== Rattus norvegicus Slc8a2, Sodium/calcium exchanger 2 ==

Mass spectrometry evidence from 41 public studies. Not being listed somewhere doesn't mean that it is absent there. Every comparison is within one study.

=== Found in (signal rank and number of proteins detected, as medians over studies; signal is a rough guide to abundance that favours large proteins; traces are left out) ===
• lateral septum | no. 220 of 3800 (1 study)
• medial amygdala | no. 380 of 4500 (1 study)
• medial prefrontal cortex | no. 390 of 4500 (1 study)
• frontal cortex | no. 510 of 5800 (2 studies, 450 to 560)
• hippocampus | no. 430 of 4200 (10 studies, middle half 320 to 530)
• nucleus accumbens | no. 520 of 5900 (2 studies, 370 to 670)
• cerebellum molecular layer | no. 500 of 5100 (1 study)
• neocortex | no. 420 of 3300 (1 study)
• cerebral cortex | no. 470 of 3900 (1 study)
• brain | no. 680 of 3000 (8 studies, middle half 430 to 800)
• cerebellar white matter | no. 1300 of 4900 (1 study)
• spinal cord | no. 1700 of 6600 (3 studies, 1600 to 2300)
• neurointermediate lobe of pituitary | no. 1800 of 7400 (2 studies, 1500 to 2100)
• INS-1 832/13 cells | no. 1400 of 3200 (1 study)
• INS-1 cells | no. 2800 of 5000 (1 study)
• INS-1E cells | no. 6500 of 10000 (1 study)

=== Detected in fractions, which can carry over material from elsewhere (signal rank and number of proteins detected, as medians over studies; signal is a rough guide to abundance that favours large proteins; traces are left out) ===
• hippocampus, synaptoneurosomes | no. 150 of 3800 (1 study)
• frontal cortex, synaptosomes | no. 340 of 6700 (1 study)
• prefrontal cortex, synaptosomes | no. 190 of 1800 (1 study)
• hippocampus, synaptosomes | no. 220 of 2100 (1 study)
• striatum, membranes | no. 320 of 2400 (1 study)
• cultured neurons, membranes | no. 330 of 2300 (1 study)
• brain, synaptic vesicles | no. 460 of 2300 (2 studies, 220 to 700)

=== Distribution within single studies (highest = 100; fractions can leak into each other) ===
• brain 100, testis 2

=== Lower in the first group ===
• NHE6 knockout vs wild type — hippocampus of 8.5-month-old male rats — 1.4x (n=7)
• thapsigargin 200 nM (16 h) vs untreated — rat INS-1E insulinoma cells — 1.8x (n=2)
• thapsigargin 200 nM (24 h) vs untreated — rat INS-1E insulinoma cells — 1.9x (n=2)

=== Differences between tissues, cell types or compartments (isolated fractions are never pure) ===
• brain vs liver — Rattus norvegicus — quantified only in brain (n=3)
• nucleus vs total lysate — Rattus norvegicus INS-1E cells — 2.1x higher (n=3)
• liver vs brain — Rattus norvegicus — quantified only in brain (n=8, technical repeats)